**C-type lectin domain family 4 member A (CLEC4A), Homo sapiens**

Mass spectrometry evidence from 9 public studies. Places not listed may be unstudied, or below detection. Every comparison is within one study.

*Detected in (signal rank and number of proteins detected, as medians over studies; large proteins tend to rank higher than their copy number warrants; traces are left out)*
* neutrophils; #1800 of 3200 (1 study)
* iPSC-derived cardiomyocytes; #3000 of 6000 (1 study)
* blood neutrophils; #2400 of 3700 (4 studies, 1900 to 3000)

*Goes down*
* EBV infection (2 days) vs uninfected [primary B cells isolated from human peripheral blood and cultured]: 1.3-fold (n=3)
* interferon gamma (M1 polarisation) vs M-CSF-only control [surface proteins of human monocyte-derived macrophages differentiated in culture from CD14+ blood monocytes]: 4.7-fold (n=2)
* M1 polarization (LPS + IFN-gamma) vs M2 polarization (IL-4 + IL-13) [in vitro polarized macrophages derived from blood monocytes of healthy donors]: 44-fold (n=3)